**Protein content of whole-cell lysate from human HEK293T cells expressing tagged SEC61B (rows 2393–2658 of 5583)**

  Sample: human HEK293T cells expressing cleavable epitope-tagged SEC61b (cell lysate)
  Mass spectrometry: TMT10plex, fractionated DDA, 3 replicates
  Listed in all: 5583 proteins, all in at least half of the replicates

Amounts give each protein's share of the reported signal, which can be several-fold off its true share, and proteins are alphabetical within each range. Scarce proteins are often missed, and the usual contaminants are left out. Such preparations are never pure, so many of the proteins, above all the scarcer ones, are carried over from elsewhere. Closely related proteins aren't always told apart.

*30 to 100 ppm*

| Symbol | Protein id | Protein name | Annotated in |
| --- | --- | --- | --- |
| ABCC4 | O15439 | ATP-binding cassette sub-family C member 4 | basolateral cell membrane and apical cell membrane |
| ABCC5 | O15440 | ATP-binding cassette sub-family C member 5 | basolateral cell membrane and Golgi |
| ACAA1 | P09110 | 3-ketoacyl-CoA thiolase, peroxisomal | peroxisome |
| ACTN2 | P35609 | Alpha-actinin-2 | cytoplasm and myofibril |
| AGO1 | Q9UL18 | Protein argonaute-1 | cytoplasm and p-body |
| AK1 | P00568 | Adenylate kinase isoenzyme 1 | cytoplasm |
| ALDH16A1 | Q8IZ83 | Aldehyde dehydrogenase family 16 member A1 |  |
| ALG8 | Q9BVK2 | Dolichyl pyrophosphate Glc1Man9GlcNAc2 alpha-1,3-glucosyltransferase | endoplasmic reticulum |
| AMPD2 | Q01433 | AMP deaminase 2 |  |
| ANP32E | Q9BTT0 | Acidic leucine-rich nuclear phosphoprotein 32 family member E | cytoplasm and nucleus |
| APLP2 | Q06481 | Amyloid beta precursor like protein 2 | cell membrane and nucleus |
| APP | P05067 | Amyloid-beta precursor protein | cell membrane and membrane |
| ARHGEF12 | Q9NZN5 | Rho guanine nucleotide exchange factor 12 | cytoplasm and membrane |
| ATP11C | Q8NB49 | Phospholipid-transporting ATPase IG | cell membrane and endoplasmic reticulum |
| ATP13A1 | Q9HD20 | Endoplasmic reticulum transmembrane helix translocase | endoplasmic reticulum |
| ATP1B1 | P05026 | Sodium/potassium-transporting ATPase subunit beta-1 | cell membrane and apical cell membrane |
| ATP5MG | O75964 | ATP synthase F(0) complex subunit g, mitochondrial | mitochondrion |
| ATP6V1H | Q9UI12 | V-type proton ATPase subunit H | cytoplasmic vesicle and clathrin-coated vesicle membrane |
| ATP8B2 | P98198 | Phospholipid-transporting ATPase ID | cell membrane and endoplasmic reticulum |
| BCAP29 | Q9UHQ4 | B-cell receptor-associated protein 29 | endoplasmic reticulum |
| BCR | P11274 | Breakpoint cluster region protein | postsynaptic density and cell projection |
| BDH2 | Q9BUT1 | Dehydrogenase/reductase SDR family member 6 | cytoplasm |
| BRPF1 | P55201 | Peregrin | nucleus and chromosome |
| C3orf38 | Q5JPI3 | Uncharacterized protein C3orf38 |  |
| C9orf72 | Q96LT7 | Guanine nucleotide exchange factor C9orf72 | cytoplasm and nucleus |
| CASC3 | O15234 | Protein CASC3 | cytoplasm and perinuclear region |
| CASK | O14936 | Peripheral plasma membrane protein CASK | nucleus and cytoplasm |
| CCDC144CP | Q8IYA2 | Putative coiled-coil domain-containing protein 144C |  |
| CD276 | Q5ZPR3 | CD276 antigen | membrane |
| CDC7 | O00311 | Cell division cycle 7-related protein kinase | nucleus |
| CDKAL1 | Q5VV42 | Threonylcarbamoyladenosine tRNA methylthiotransferase | endoplasmic reticulum |
| CEP55 | Q53EZ4 | Centrosomal protein of 55 kDa | cytoplasm and cytoskeleton |
| CHMP2B | Q9UQN3 | Charged multivesicular body protein 2b | cytoplasm and cytosol |
| CHMP4B | Q9H444 | Charged multivesicular body protein 4b | cytoplasm and cytosol |
| CLIC1 | O00299 | Chloride intracellular channel protein 1 | nucleus and cytoplasm |
| CNDP2 | Q96KP4 | Cytosolic non-specific dipeptidase | cytoplasm |
| CNN3 | Q15417 | Calponin-3 |  |
| CNNM3 | Q8NE01 | Metal transporter CNNM3 | cell membrane |
| CNOT3 | O75175 | CCR4-NOT transcription complex subunit 3 | cytoplasm and nucleus |
| COG4 | Q9H9E3 | Conserved oligomeric Golgi complex subunit 4 | cytoplasm and cytosol |
| CPT1A | P50416 | Carnitine O-palmitoyltransferase 1, liver isoform | mitochondrion |
| CSNK2B | P67870 | Casein kinase II subunit beta | nucleus |
| CSPG4 | Q6UVK1 | Chondroitin sulfate proteoglycan 4 | cell membrane and apical cell membrane |
| CSTF1 | Q05048 | Cleavage stimulation factor subunit 1 | nucleus |
| CXorf38 | Q8TB03 | Uncharacterized protein CXorf38 |  |
| CYB5A | P00167 | Cytochrome b5 | endoplasmic reticulum and microsome membrane |
| DCTN4 | Q9UJW0 | Dynactin subunit 4 | cytoplasm and cytoskeleton |
| DMD | P11532 | Dystrophin | cell membrane and sarcolemma |
| DNAJC10 | Q8IXB1 | DnaJ homolog subfamily C member 10 | endoplasmic reticulum |
| DNAJC21 | Q5F1R6 | DnaJ homolog subfamily C member 21 | cytoplasm and nucleus |
| DPH5 | Q9H2P9 | Diphthine methyl ester synthase |  |
| DUT | P33316 | Deoxyuridine 5'-triphosphate nucleotidohydrolase, mitochondrial | nucleus and mitochondrion |
| ECD | O95905 | Protein ecdysoneless homolog | cytoplasm and nucleus |
| EED | O75530 | Polycomb protein EED | nucleus and chromosome |
| EHD3 | Q9NZN3 | EH domain-containing protein 3 | recycling endosome membrane and cell membrane |
| EHMT2 | Q96KQ7 | Histone-lysine N-methyltransferase EHMT2 | nucleus and chromosome |
| ELAC2 | Q9BQ52 | Zinc phosphodiesterase ELAC protein 2 | mitochondrion and nucleus |
| ELL | P55199 | RNA polymerase II elongation factor ELL | nucleus and cajal body |
| ELMOD2 | Q8IZ81 | ELMO domain-containing protein 2 |  |
| EMC7 | Q9NPA0 | Endoplasmic reticulum membrane protein complex subunit 7 | endoplasmic reticulum |
| ENOSF1 | Q7L5Y1 | Mitochondrial enolase superfamily member 1 | mitochondrion |
| F11R | Q9Y624 | Junctional adhesion molecule A | cell junction and tight junction |
| FAM120B | Q96EK7 | Constitutive coactivator of peroxisome proliferator-activated receptor gamma | nucleus |
| FBXL18 | Q96ME1 | F-box/LRR-repeat protein 18 |  |
| FHOD1 | Q9Y613 | FH1/FH2 domain-containing protein 1 | cytoplasm and cytoskeleton |
| FKBP15 | Q5T1M5 | FK506-binding protein 15 | cytoplasm and cell projection |
| FKBP5 | Q13451 | Peptidyl-prolyl cis-trans isomerase FKBP5 | cytoplasm and nucleus |
| FRYL | O94915 | Protein furry homolog-like |  |
| FUCA2 | Q9BTY2 | Plasma alpha-L-fucosidase | secreted |
| FUNDC2 | Q9BWH2 | FUN14 domain-containing protein 2 | mitochondrion and nucleus |
| GALNT7 | Q86SF2 | N-acetylgalactosaminyltransferase 7 | Golgi |
| GAR1 | Q9NY12 | H/ACA ribonucleoprotein complex subunit 1 | nucleus and nucleolus |
| GCC1 | Q96CN9 | GRIP and coiled-coil domain-containing protein 1 | cytoplasm and Golgi |
| GET1 | O00258 | Guided entry of tail-anchored proteins factor 1 | endoplasmic reticulum |
| GGCT | O75223 | Gamma-glutamylcyclotransferase |  |
| GNA13 | Q14344 | Guanine nucleotide-binding protein subunit alpha-13 | cell membrane and melanosome |
| GNAO1 | P09471 | Guanine nucleotide-binding protein G(o) subunit alpha | cell membrane and membrane |
| GNPAT | O15228 | Dihydroxyacetone phosphate acyltransferase | peroxisome |
| GNS | P15586 | N-acetylglucosamine-6-sulfatase | lysosome |
| GPAT4 | Q86UL3 | Glycerol-3-phosphate acyltransferase 4 | endoplasmic reticulum |
| GPT2 | Q8TD30 | Alanine aminotransferase 2 |  |
| GPX8 | Q8TED1 | Probable glutathione peroxidase 8 | membrane |
| GYG1 | P46976 | Glycogenin-1 | cytoplasm and nucleus |
| HACD2 | Q6Y1H2 | Very-long-chain (3R)-3-hydroxyacyl-CoA dehydratase 2 | endoplasmic reticulum |
| HACL1 | Q9UJ83 | 2-hydroxyacyl-CoA lyase 1 | peroxisome |
| HEATR3 | Q7Z4Q2 | HEAT repeat-containing protein 3 |  |
| HEATR5B | Q9P2D3 | HEAT repeat-containing protein 5B | cytoplasm and perinuclear region |
| HERC1 | Q15751 | Probable E3 ubiquitin-protein ligase HERC1 | membrane and cytoplasm |
| HERC5 | Q9UII4 | E3 ISG15--protein ligase HERC5 | cytoplasm and perinuclear region |
| HGS | O14964 | Hepatocyte growth factor-regulated tyrosine kinase substrate | cytoplasm and early endosome membrane |
| HIBADH | P31937 | 3-hydroxyisobutyrate dehydrogenase, mitochondrial | mitochondrion |
| HIRA | P54198 | Protein HIRA | nucleus and pml body |
| HLA-B | P01889 | HLA class I histocompatibility antigen, B alpha chain | cell membrane and endoplasmic reticulum |
| HMGN5 | P82970 | High mobility group nucleosome-binding domain-containing protein 5 | nucleus |
| HOOK3 | Q86VS8 | Protein Hook homolog 3 | cytoplasm and cytoskeleton |
| IFT56 | A0AVF1 | Intraflagellar transport protein 56 | cell projection and cilium |
| IKBIP | Q70UQ0 | Inhibitor of nuclear factor kappa-B kinase-interacting protein | endoplasmic reticulum |
| ILKAP | Q9H0C8 | Integrin-linked kinase-associated serine/threonine phosphatase 2C | cytoplasm |
| ITPA | Q9BY32 | Inosine triphosphate pyrophosphatase | cytoplasm |
| ITSN1 | Q15811 | Intersectin-1 | endomembrane system and synapse |
| JAM3 | Q9BX67 | Junctional adhesion molecule C | cell membrane and cell junction |
| JUP | P14923 | Junction plakoglobin | cell junction and adherens junction |
| KIF1C | O43896 | Kinesin-like protein KIF1C | cytoplasm and cytoskeleton |
| KIF2C | Q99661 | Kinesin-like protein KIF2C | cytoplasm and cytoskeleton |
| KIF3A | Q9Y496 | Kinesin-like protein KIF3A | cytoplasm and cytoskeleton |
| KIF3B | O15066 | Kinesin-like protein KIF3B | cytoplasm and cytoskeleton |
| KIFBP | Q96EK5 | KIF-binding protein | cytoplasm and cytoskeleton |
| LARP4B | Q92615 | La-related protein 4B | cytoplasm and cytosol |
| LIMD2 | Q9BT23 | LIM domain-containing protein 2 | cytoplasm and nucleus |
| LMAN2 | Q12907 | Vesicular integral-membrane protein VIP36 | endoplasmic reticulum and Golgi |
| LNPEP | Q9UIQ6 | Leucyl-cystinyl aminopeptidase | cell membrane and secreted |
| LRRC40 | Q9H9A6 | Leucine-rich repeat-containing protein 40 |  |
| LSG1 | Q9H089 | Large subunit GTPase 1 homolog | cytoplasm and endoplasmic reticulum |
| LSM2 | Q9Y333 | U6 snRNA-associated Sm-like protein LSm2 | nucleus |
| MAT2B | Q9NZL9 | Methionine adenosyltransferase 2 subunit beta |  |
| MCM9 | Q9NXL9 | DNA helicase MCM9 | nucleus and chromosome |
| MED4 | Q9NPJ6 | Mediator of RNA polymerase II transcription subunit 4 | nucleus |
| MINPP1 | Q9UNW1 | Multiple inositol polyphosphate phosphatase 1 | endoplasmic reticulum and secreted |
| MIS18A | Q9NYP9 | Protein Mis18-alpha | nucleus and chromosome |
| MRPL41 | Q8IXM3 | Large ribosomal subunit protein mL41 | mitochondrion |
| MRPL47 | Q9HD33 | Large ribosomal subunit protein uL29m | mitochondrion |
| MRPS23 | Q9Y3D9 | Small ribosomal subunit protein mS23 | mitochondrion |
| MSI2 | Q96DH6 | RNA-binding protein Musashi homolog 2 | cytoplasm |
| MTCL3 | Q5TF21 | Microtubule cross-linking factor 3 | membrane |
| MYO1F | O00160 | Unconventional myosin-If |  |
| NAA11 | Q9BSU3 | N-alpha-acetyltransferase 11 | cytoplasm and nucleus |
| NAPA | P54920 | Alpha-soluble NSF attachment protein | cell membrane |
| NAPG | Q99747 | Gamma-soluble NSF attachment protein | membrane and Golgi |
| NCAPD3 | P42695 | Condensin-2 complex subunit D3 | nucleus |
| NCAPH2 | Q6IBW4 | Condensin-2 complex subunit H2 | nucleus and chromosome |
| NELFA | Q9H3P2 | Negative elongation factor A | nucleus |
| NEXN | Q0ZGT2 | Nexilin | cytoplasm and cytoskeleton |
| NFS1 | Q9Y697 | Cysteine desulfurase | mitochondrion and cytoplasm |
| NKTR | P30414 | NK-tumor recognition protein | cell membrane |
| NMT1 | P30419 | Glycylpeptide N-tetradecanoyltransferase 1 | cytoplasm and cytosol |
| NOL12 | Q9UGY1 | Nucleolar protein 12 | nucleus and nucleolus |
| NSD2 | O96028 | Histone-lysine N-methyltransferase NSD2 | nucleus and chromosome |
| NSUN5 | Q96P11 | 28S rRNA (cytosine-C(5))-methyltransferase | nucleus and nucleolus |
| NUP62 | P37198 | Nuclear pore glycoprotein p62 | nucleus and nuclear pore complex |
| OSBPL11 | Q9BXB4 | Oxysterol-binding protein-related protein 11 | late endosome membrane and Golgi |
| PABPC1L | Q4VXU2 | Polyadenylate-binding protein 1-like | cytoplasm |
| PAK4 | O96013 | Serine/threonine-protein kinase PAK 4 | cytoplasm |
| PAPOLA | P51003 | Poly(A) polymerase alpha | cytoplasm and nucleus |
| PC | P11498 | Pyruvate carboxylase, mitochondrial | mitochondrion |
| PCCA | P05165 | Propionyl-CoA carboxylase alpha chain, mitochondrial | mitochondrion |
| PDCD6 | O75340 | Programmed cell death protein 6 | endoplasmic reticulum and cytoplasmic vesicle |
| PDSS2 | Q86YH6 | All trans-polyprenyl-diphosphate synthase PDSS2 | mitochondrion |
| PFKP | Q01813 | ATP-dependent 6-phosphofructokinase, platelet type | cytoplasm |
| PGM2 | Q96G03 | Phosphopentomutase | cytoplasm and cytosol |
| PIGT | Q969N2 | GPI-anchor transamidase component PIGT | endoplasmic reticulum |
| PKN3 | Q6P5Z2 | Serine/threonine-protein kinase N3 | nucleus and cytoplasm |
| PLBD2 | Q8NHP8 | Putative phospholipase B-like 2 | lysosome |
| PLRG1 | O43660 | Pleiotropic regulator 1 | nucleus |
| PNISR | Q8TF01 | Arginine/serine-rich protein PNISR | nucleus |
| POGLUT2 | Q6UW63 | Protein O-glucosyltransferase 2 | endoplasmic reticulum |
| POLR1C | O15160 | DNA-directed RNA polymerases I and III subunit RPAC1 | nucleus and nucleolus |
| POLR3E | Q9NVU0 | DNA-directed RNA polymerase III subunit RPC5 | nucleus |
| POM121C | A8CG34 | Nuclear envelope pore membrane protein POM 121C | nucleus and nuclear pore complex |
| PPIC | P45877 | Peptidyl-prolyl cis-trans isomerase C | cytoplasm |
| PPM1B | O75688 | Protein phosphatase 1B | cytoplasm and cytosol |
| PPP1R7 | Q15435 | Protein phosphatase 1 regulatory subunit 7 | nucleus |
| PPP4R3A | Q6IN85 | Serine/threonine-protein phosphatase 4 regulatory subunit 3A | cytoplasm and cytoskeleton |
| PTP4A2 | Q12974 | Protein tyrosine phosphatase type IVA 2 | cell membrane and early endosome |
| PTPRF | P10586 | Receptor-type tyrosine-protein phosphatase F | membrane |
| PURB | Q96QR8 | Transcriptional regulator protein Pur-beta | nucleus |
| PUS7 | Q96PZ0 | Pseudouridylate synthase 7 homolog | nucleus |
| QPCTL | Q9NXS2 | Glutaminyl-peptide cyclotransferase-like protein | Golgi |
| RAB39B | Q96DA2 | Ras-related protein Rab-39B | cell membrane and cytoplasmic vesicle membrane |
| RAB3GAP2 | Q9H2M9 | Rab3 GTPase-activating protein non-catalytic subunit | cytoplasm and endoplasmic reticulum |
| RAD23A | P54725 | UV excision repair protein RAD23 homolog A | nucleus |
| RAP2B | P61225 | Ras-related protein Rap-2b | recycling endosome membrane |
| RB1 | P06400 | Retinoblastoma-associated protein | nucleus and cytoplasm |
| RBMX2 | Q9Y388 | RNA-binding motif protein, X-linked 2 | nucleus |
| REV1 | Q9UBZ9 | DNA repair protein REV1 | nucleus |
| RPA2 | P15927 | Replication protein A 32 kDa subunit | nucleus and pml body |
| RPRD1A | Q96P16 | Regulation of nuclear pre-mRNA domain-containing protein 1A | nucleus |
| RPS27L | Q71UM5 | Ribosomal protein eS27-like |  |
| RRP9 | O43818 | U3 small nucleolar RNA-interacting protein 2 | nucleus and nucleolus |
| SAP30BP | Q9UHR5 | SAP30-binding protein | nucleus |
| SATB2 | Q9UPW6 | DNA-binding protein SATB2 | nucleus |
| SCAF1 | Q9H7N4 | Splicing factor, arginine/serine-rich 19 | nucleus |
| SCRN1 | Q12765 | Secernin-1 | cytoplasm |
| SEC13 | P55735 | Protein SEC13 homolog | cytoplasmic vesicle and copii-coated vesicle membrane |
| SEC24C | P53992 | Protein transport protein Sec24C | cytoplasmic vesicle and copii-coated vesicle membrane |
| SF3A2 | Q15428 | Splicing factor 3A subunit 2 | nucleus |
| SF3B5 | Q9BWJ5 | Splicing factor 3B subunit 5 | nucleus |
| SH3GLB2 | Q9NR46 | Endophilin-B2 | cytoplasm |
| SLAIN1 | Q8ND83 | SLAIN motif-containing protein 1 | cytoplasm and cytoskeleton |
| SLC12A2 | P55011 | Solute carrier family 12 member 2 | basolateral cell membrane |
| SLC12A6 | Q9UHW9 | Solute carrier family 12 member 6 | cell membrane and basolateral cell membrane |
| SLC12A9 | Q9BXP2 | Solute carrier family 12 member 9 | cell membrane and lysosome |
| SLC39A7 | Q92504 | Zinc transporter SLC39A7 | endoplasmic reticulum and Golgi |
| SNX17 | Q15036 | Sorting nexin-17 | cytoplasm and early endosome |
| SOD1 | P00441 | Superoxide dismutase [Cu-Zn] | cytoplasm and nucleus |
| SORD | Q00796 | Sorbitol dehydrogenase | mitochondrion and cell projection |
| SOX9 | P48436 | Transcription factor SOX-9 | nucleus |
| SPAST | Q9UBP0 | Spastin | membrane and endoplasmic reticulum |
| SPATS2 | Q86XZ4 | Spermatogenesis-associated serine-rich protein 2 | cytoplasm |
| SPDL1 | Q96EA4 | Protein Spindly | cytoplasm and cytoskeleton |
| SRCAP | Q6ZRS2 | Helicase SRCAP | nucleus |
| SRP9 | P49458 | Signal recognition particle 9 kDa protein | cytoplasm |
| SSR3 | Q9UNL2 | Translocon-associated protein subunit gamma | endoplasmic reticulum |
| STUB1 | Q9UNE7 | E3 ubiquitin-protein ligase CHIP | cytoplasm and nucleus |
| STX7 | O15400 | Syntaxin-7 | early endosome membrane |
| SUN1 | O94901 | SUN domain-containing protein 1 | nucleus |
| SYNJ2BP | P57105 | Synaptojanin-2-binding protein | mitochondrion |
| SYNRG | Q9UMZ2 | Synergin gamma | cytoplasm and Golgi |
| TACC3 | Q9Y6A5 | Transforming acidic coiled-coil-containing protein 3 | cytoplasm and cytoskeleton |
| TAF9 | Q16594 | Transcription initiation factor TFIID subunit 9 | nucleus |
| TARS3 | A2RTX5 | Threonine--tRNA ligase 2, cytoplasmic | cytoplasm and nucleus |
| TASOR2 | Q5VWN6 | Protein TASOR 2 |  |
| TBC1D4 | O60343 | TBC1 domain family member 4 | cytoplasm |
| TCTN3 | Q6NUS6 | Tectonic-3 | membrane |
| TDRD7 | Q8NHU6 | Tudor domain-containing protein 7 | cytoplasm |
| TGOLN2 | O43493 | Trans-Golgi network integral membrane protein 2 | cell membrane and Golgi |
| THOC3 | Q96J01 | THO complex subunit 3 | nucleus |
| TLK1 | Q9UKI8 | Serine/threonine-protein kinase tousled-like 1 | nucleus |
| TMED4 | Q7Z7H5 | Transmembrane emp24 domain-containing protein 4 | endoplasmic reticulum |
| TMEM131L | A2VDJ0 | Transmembrane protein 131-like | cell membrane and cytoplasm |
| TMEM165 | Q9HC07 | Putative divalent cation/proton antiporter TMEM165 | Golgi |
| TMEM201 | Q5SNT2 | Transmembrane protein 201 | nucleus and cytoplasm |
| TMT1B | Q6UX53 | Thiol S-methyltransferase TMT1B | endoplasmic reticulum and lipid droplet |
| TNPO3 | Q9Y5L0 | Transportin-3 | nucleus and cytoplasm |
| TOM1 | O60784 | Target of Myb1 membrane trafficking protein | cytoplasm and endosome membrane |
| TRAF2 | Q12933 | TNF receptor-associated factor 2 | cytoplasm |
| TRAM1 | Q15629 | Translocating chain-associated membrane protein 1 | endoplasmic reticulum |
| TRAPPC5 | Q8IUR0 | Trafficking protein particle complex subunit 5 | Golgi and endoplasmic reticulum |
| TRIM25 | Q14258 | E3 ubiquitin/ISG15 ligase TRIM25 | cytoplasm and stress granule |
| TRIM26 | Q12899 | Tripartite motif-containing protein 26 | cytoplasm and nucleus |
| TRPS1 | Q9UHF7 | Zinc finger transcription factor Trps1 | nucleus |
| TTF2 | Q9UNY4 | Transcription termination factor 2 | cytoplasm and nucleus |
| TTLL12 | Q14166 | Tubulin--tyrosine ligase-like protein 12 | cytoplasm and midbody |
| TXLNG | Q9NUQ3 | Gamma-taxilin | nucleus and cytoplasm |
| TXNDC12 | O95881 | Thioredoxin domain-containing protein 12 | endoplasmic reticulum |
| TXNRD1 | Q16881 | Thioredoxin reductase 1, cytoplasmic | cytoplasm and nucleus |
| TXNRD2 | Q9NNW7 | Thioredoxin reductase 2, mitochondrial | mitochondrion |
| TYMS | P04818 | Thymidylate synthase | nucleus and cytoplasm |
| UAP1L1 | Q3KQV9 | UDP-N-acetylhexosamine pyrophosphorylase-like protein 1 |  |
| UBE3A | Q05086 | Ubiquitin-protein ligase E3A | cytoplasm and nucleus |
| UBR7 | Q8N806 | Putative E3 ubiquitin-protein ligase UBR7 |  |
| UCHL3 | P15374 | Ubiquitin carboxyl-terminal hydrolase isozyme L3 | cytoplasm |
| UCHL5 | Q9Y5K5 | Ubiquitin carboxyl-terminal hydrolase isozyme L5 | cytoplasm and nucleus |
| UHRF2 | Q96PU4 | E3 ubiquitin-protein ligase UHRF2 | nucleus and chromosome |
| UPF2 | Q9HAU5 | Regulator of nonsense transcripts 2 | cytoplasm and perinuclear region |
| USP11 | P51784 | Ubiquitin carboxyl-terminal hydrolase 11 | nucleus and cytoplasm |
| VAMP2 | P63027 | Vesicle-associated membrane protein 2 | cytoplasmic vesicle and secretory vesicle |
| VPS13A | Q96RL7 | Intermembrane lipid transfer protein VPS13A | mitochondrion and endoplasmic reticulum |
| VPS29 | Q9UBQ0 | Vacuolar protein sorting-associated protein 29 | cytoplasm and membrane |
| VPS33B | Q9H267 | Vacuolar protein sorting-associated protein 33B | late endosome membrane and lysosome |
| VTI1A | Q96AJ9 | Vesicle transport through interaction with t-SNAREs homolog 1A | cytoplasmic vesicle and Golgi |
| WASHC5 | Q12768 | WASH complex subunit 5 | cytoplasm and cytosol |
| WTAP | Q15007 | Pre-mRNA-splicing regulator WTAP | nucleus and nucleoplasm |
| XPNPEP1 | Q9NQW7 | Xaa-Pro aminopeptidase 1 | cytoplasm and cytosol |
| YEATS2 | Q9ULM3 | YEATS domain-containing protein 2 | nucleus |
| YJU2 | Q9BW85 | Splicing factor YJU2 | nucleus |
| YTHDC2 | Q9H6S0 | 3'-5' RNA helicase YTHDC2 | cytoplasm and perinuclear region |
| ZC3H13 | Q5T200 | Zinc finger CCCH domain-containing protein 13 | nucleus and nucleoplasm |
| ZCCHC8 | Q6NZY4 | Zinc finger CCHC domain-containing protein 8 | nucleus and nucleoplasm |
| ZDHHC5 | Q9C0B5 | Palmitoyltransferase ZDHHC5 | cell membrane and synapse |
| ZKSCAN5 | Q9Y2L8 | Zinc finger protein with KRAB and SCAN domains 5 | nucleus |
| ZMYM1 | Q5SVZ6 | Zinc finger MYM-type protein 1 | nucleus |
| ZNF16 | P17020 | Zinc finger protein 16 | nucleus |
| ZNF318 | Q5VUA4 | Zinc finger protein 318 | nucleus |
| ZNF322 | Q6U7Q0 | Zinc finger protein 322 | cytoplasm and nucleus |
| ZNF622 | Q969S3 | Cytoplasmic 60S subunit biogenesis factor ZNF622 | cytoplasm and nucleus |
| ZNF740 | Q8NDX6 | Zinc finger protein 740 | nucleus |